Small ribosomal subunit protein uS8 (rpsH), Pseudomonas aeruginosa

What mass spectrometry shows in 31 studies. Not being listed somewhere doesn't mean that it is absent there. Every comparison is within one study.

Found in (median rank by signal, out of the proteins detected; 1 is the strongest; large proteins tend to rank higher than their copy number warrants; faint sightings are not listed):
intracellular in epithelial cells (Pseudomonas aeruginosa with Homo sapiens) | #51 of 4200 (1 study)
cultured cells (Pseudomonas aeruginosa with Pseudomonas phage WCHPA-P1) | #64 of 3400 (1 study)
cultured cells | #93 of 2300 (22 studies, middle half 58 to 120)
cultured cells (Pseudomonas aeruginosa with Pseudomonas phage phiKZ) | #130 of 3000 (2 studies, 24 to 240)

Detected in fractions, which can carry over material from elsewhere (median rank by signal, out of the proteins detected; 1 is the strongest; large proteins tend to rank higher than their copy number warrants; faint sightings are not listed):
cultured cells, membranes | #37 of 3600 (1 study)
cultured cells, soluble fraction | #36 of 2200 (1 study)
cultured cells, extracellular vesicles | #120 of 1500 (2 studies, 4 to 240)
cultured cells, polyphosphate granule-enriched pellet | #100 of 720 (1 study)
cultured cells, cell surface | #240 of 930 (1 study)

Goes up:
oxaborole-resistant mutant 5 vs wild type [Pseudomonas aeruginosa cultured in LB medium to early stationary phase]: 2.2-fold (n=4)
oxaborole-resistant mutant 7 vs wild type [Pseudomonas aeruginosa cultured in LB medium to early stationary phase]: 2.3-fold (n=4)
oxaborole-resistant mutant 10 vs wild type [Pseudomonas aeruginosa cultured in LB medium to early stationary phase]: 2.9-fold (n=4)
oxaborole-resistant mutant 11 vs wild type [Pseudomonas aeruginosa cultured in LB medium to early stationary phase]: 3.2-fold (n=4)
nutrient-replete growth vs 48 h nitrogen starvation [Pseudomonas aeruginosa UCBPP-PA14 cells in MOPS minimal medium]: 4.3-fold (n=4)

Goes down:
SsoPox W263I lactonase vs inactive SsoPox 5A8 [Pseudomonas aeruginosa PA14 cultures]: 3.1-fold (n=4)
SsoPox W263I plus GcL lactonases vs inactive SsoPox 5A8 [Pseudomonas aeruginosa PA14 cultures]: 2.6-fold (n=4)
6 h vs 1 h of growth [Pseudomonas aeruginosa PA14 liquid cultures]: 2.9-fold (n=4)
10 h vs 1 h of growth [Pseudomonas aeruginosa PA14 liquid cultures]: 2.9-fold (n=4)
10 µM D3 vs DMSO [Pseudomonas aeruginosa PAO1 cells]: 1.6-fold (n=4)